# PG 16:0_14:0

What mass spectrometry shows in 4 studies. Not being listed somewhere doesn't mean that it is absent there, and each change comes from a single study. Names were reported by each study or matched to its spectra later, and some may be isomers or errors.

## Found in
• left ventricle (Homo sapiens) [2 studies]
• MIA PaCa-2 cells (Homo sapiens) [1 study]
• RCC4 cells (Homo sapiens) [1 study]